# RpL4 – Large ribosomal subunit protein uL4, Drosophila melanogaster

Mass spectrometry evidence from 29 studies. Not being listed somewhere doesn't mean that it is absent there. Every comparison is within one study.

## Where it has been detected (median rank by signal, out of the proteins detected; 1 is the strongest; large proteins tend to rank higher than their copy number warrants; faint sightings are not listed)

testis — no. 17 of 5700 (1 study)
S2R+ cells — no. 20 of 4200 (1 study)
embryo — no. 31 of 1600 (1 study)
S2 cells — no. 32 of 1400 (1 study)
male accessory gland — no. 44 of 1500 (1 study)
S2 cells (Drosophila melanogaster with Cricket paralysis virus) — no. 40 of 750 (2 studies, 37 to 43)
prepupa — no. 130 of 6900 (1 study)
trachea — no. 59 of 700 (1 study)
midgut — no. 85 of 1400 (3 studies, 61 to 95)
larva — no. 180 of 5100 (2 studies, 97 to 270)
flight muscle — no. 130 of 2200 (1 study)
whole body — no. 150 of 2500 (4 studies, 82 to 310)
head — no. 200 of 4600 (4 studies, 29 to 330)
female reproductive tract — no. 170 of 1700 (1 study)
preblastoderm embryo extract — no. 510 of 2500 (1 study)

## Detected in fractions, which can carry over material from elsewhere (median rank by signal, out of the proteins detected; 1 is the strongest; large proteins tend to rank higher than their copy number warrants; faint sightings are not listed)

embryo, nuclear matrix — no. 3 of 1300 (1 study)
S2 cells, lipid droplets — no. 13 of 4100 (1 study)
embryo, nucleus — no. 23 of 3600 (1 study)
Kc167 cells, nucleus — no. 43 of 3600 (1 study)
L2-4 cells, membranes — no. 46 of 3900 (1 study)
L2-4 cells, soluble nuclear extract — no. 65 of 3800 (1 study)
L2-4 cells, cytoplasm — no. 64 of 3300 (1 study)
L2-4 cells, final pellet — no. 71 of 3300 (1 study)
L2-4 cells, chromatin — no. 150 of 3400 (1 study)
ovarian somatic cells, chromatin — no. 69 of 690 (1 study)
brain, mitochondria — no. 300 of 2000 (1 study)

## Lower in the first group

P. entomophila infection (16 h) vs uninfected, in dissected guts of adult female Drosophila melanogaster: 1.6× (n=5)

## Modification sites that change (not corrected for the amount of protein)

K271 SUMOylation (diGly remnant on lysine) (P09180): 6xHis-SUMO-TR pull-down vs wild-type control pull-down, in ovaries of adult Drosophila melanogaster, Ni-affinity purified and K-GG enriched: quantified only in His-SUMO (n=3)
K367 SUMOylation (diGly remnant on lysine) (P09180): 6xHis-SUMO-TR pull-down vs wild-type control pull-down, in ovaries of adult Drosophila melanogaster, Ni-affinity purified and K-GG enriched: quantified only in His-SUMO (n=3)